# AMPA receptor-directed photoactivated proximity labeling in the cerebellum of 5-week-old mice

PhoxID is a proximity labeling method in which a light-activated photosensitizer tags proteins near its binding site with desthiobiotin. The tagged proteins are then pulled down on NeutrAvidin beads. Here, mouse cerebellum from 5-week-old animals was labeled with a photosensitizer carrying an AMPA-type glutamate receptor ligand (cam2) and compared with a carboxylic-acid version of the compound that lacks the ligand. Proteins enriched with the ligand-bearing compound are candidate neighbours of AMPA receptors on the cell surface.

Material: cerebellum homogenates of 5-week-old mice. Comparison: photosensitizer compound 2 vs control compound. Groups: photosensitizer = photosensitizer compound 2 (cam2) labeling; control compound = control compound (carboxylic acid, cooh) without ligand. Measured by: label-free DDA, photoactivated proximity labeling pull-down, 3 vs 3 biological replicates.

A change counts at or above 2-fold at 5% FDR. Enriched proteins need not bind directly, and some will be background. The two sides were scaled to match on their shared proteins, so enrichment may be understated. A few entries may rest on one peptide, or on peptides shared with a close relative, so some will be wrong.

Of 937 proteins compared, 73 were enriched.

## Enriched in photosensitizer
gene name	accession	protein name	factor	replicates agreeing
Adam11	Q9R1V4	Disintegrin and metalloproteinase domain-containing protein 11	50x	3/3
Grin1	P35438	Glutamate receptor ionotropic, NMDA 1	45x	3/3
Chl1	P70232	Neural cell adhesion molecule L1-like protein	34x	3/3
Cntnap2	Q9CPW0	Contactin-associated protein-like 2	30x	3/3
Lamb1	P02469	Laminin subunit beta-1	29x	3/3
Ptprd	Q64487	Receptor-type tyrosine-protein phosphatase delta	25x	3/3
Cd38	P56528	ADP-ribosyl cyclase/cyclic ADP-ribose hydrolase 1	23x	3/3
Nlgn2	Q69ZK9	Neuroligin-2	23x	3/3
Olfm3	P63056	Noelin-3	22x	3/3
Dpp10	Q6NXK7	Inactive dipeptidyl peptidase 10	21x	3/3
Lama2	Q60675	Laminin subunit alpha-2	20x	3/3
Cspg4	Q8VHY0	Chondroitin sulfate proteoglycan 4	20x	3/3
Cadm4	Q8R464	Cell adhesion molecule 4	20x	3/3
Fat2	Q5F226	Protocadherin Fat 2	20x	3/3
Gria2	P23819	Glutamate receptor 2	19x	3/3
Agrn	A2ASQ1	Agrin	17x	3/3
Plxnb1	Q8CJH3	Plexin-B1	15x	3/3
Hspg2	Q05793	Basement membrane-specific heparan sulfate proteoglycan core protein	15x	3/3
Dpp6	Q9Z218	A-type potassium channel modulatory protein DPP6	12x	3/3
Cadm3	Q99N28	Cell adhesion molecule 3	12x	3/3
Lgi4	Q8K1S1	Leucine-rich repeat LGI family member 4	11x	3/3
Lgi3	Q8K406	Leucine-rich repeat LGI family member 3	11x	3/3
Gria1	P23818	Glutamate receptor 1	11x	3/3
Ptprz1	B9EKR1	Receptor-type tyrosine-protein phosphatase zeta	11x	3/3
Lamb2	Q61292	Laminin subunit beta-2	11x	3/3
Tnc	Q80YX1	Tenascin	11x	3/3
Lgi1	Q9JIA1	Leucine-rich glioma-inactivated protein 1	9.8x	3/3
Gria3	Q9Z2W9	Glutamate receptor 3	9.5x	3/3
Tnr	Q8BYI9	Tenascin-R	8.8x	3/3
Nfasc	Q810U3	Neurofascin	8.6x	3/3
Nid1	P10493	Nidogen-1	8.5x	3/3
Fbln5	Q9WVH9	Fibulin-5	8.5x	3/3
Hnrnpa0	Q9CX86	Heterogeneous nuclear ribonucleoprotein A0	8.5x	2/2
Nrxn1	Q9CS84	Neurexin-1	8.2x	3/3
Ncam2	O35136	Neural cell adhesion molecule 2	7.9x	3/3
Btbd17	Q9DB72	BTB/POZ domain-containing protein 17	7.5x	3/3
Thsd7a	Q69ZU6	Thrombospondin type-1 domain-containing protein 7A	7.1x	3/3
Ncan	P55066	Neurocan core protein	6.5x	3/3
Folh1	O35409	Glutamate carboxypeptidase 2	6.5x	2/2
Cbln3	Q9JHG0	Cerebellin-3	6.5x	3/3
Gpc6	Q9R087	Glypican-6	6.4x	3/3
Nrcam	Q810U4	Neuronal cell adhesion molecule	6.3x	3/3
Ncam1	P13595	Neural cell adhesion molecule 1	6x	3/3
Hapln4	Q80WM4	Hyaluronan and proteoglycan link protein 4	6x	3/3
Thy1	P01831	Thy-1 membrane glycoprotein	5.9x	3/3
Col4a2	P08122	Collagen alpha-2(IV) chain	5.9x	3/3
Omg	Q63912	Oligodendrocyte-myelin glycoprotein	5.8x	3/3
Cntn1	P12960	Contactin-1	5.5x	3/3
Shisa7	Q8C3Q5	Protein shisa-7	5x	3/3
Grid2	Q61625	Glutamate receptor ionotropic, delta-2	4.9x	3/3
Slc3a2	P10852	Amino acid transporter heavy chain SLC3A2	4.8x	3/3
Cadm2	Q8BLQ9	Cell adhesion molecule 2	4.7x	3/3
Nid2	O88322	Nidogen-2	4.6x	3/3
Kcna1	P16388	Potassium voltage-gated channel subfamily A member 1	4.5x	3/3
Cacng7	P62956	Voltage-dependent calcium channel gamma-7 subunit	4.3x	2/2
Cbln1	Q9R171	Cerebellin-1	4.1x	3/3
Igsf8	Q8R366	Immunoglobulin superfamily member 8	4.1x	3/3
Tf	Q921I1	Serotransferrin	3.4x	3/3
Slc6a9	P28571	Sodium- and chloride-dependent glycine transporter 1	3.2x	3/3
Sema4d	O09126	Semaphorin-4D	3.1x	3/3
Slc4a4	O88343	Electrogenic sodium bicarbonate cotransporter 1	2.8x	3/3
Lrp1	Q91ZX7	Prolow-density lipoprotein receptor-related protein 1	2.7x	3/3
Hadh	Q61425	Hydroxyacyl-coenzyme A dehydrogenase, mitochondrial	2.7x	2/2

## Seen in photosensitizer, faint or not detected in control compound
gene name	protein id	description	replicates detected
Adgrl3	Q80TS3	Adhesion G protein-coupled receptor L3	3/3
Cspg5	Q71M36	Chondroitin sulfate proteoglycan 5	3/3
Cdh2	P15116	Cadherin-2	3/3
Grin2a	P35436	Glutamate receptor ionotropic, NMDA 2A	3/3
Grik2	P39087	Glutamate receptor ionotropic, kainate 2	3/3
Plxna1	P70206	Plexin-A1	3/3
Igsf9b	E9PZ19	Protein turtle homolog B	3/3
Itgb8	Q0VBD0	Integrin beta-8	3/3
Shisa8	J3QNX5	Protein shisa-8	3/3
Prnp	P04925	Major prion protein	3/3

The AMPA receptor subunits GluA1–3 are enriched along with proteins known to sit near or partner with them, such as the delta-2 glutamate receptor of Purkinje cells, the NMDA receptor subunits GluN1 and GluN2A, Shisa8 and LGI family proteins. The Kv4 potassium channel subunits DPP6 and DPP10, many other cell-surface adhesion molecules and extracellular matrix components, including laminins, agrin and perlecan, are also enriched. Proximity labeling tags neighbouring proteins within a labeling radius rather than only direct binding partners.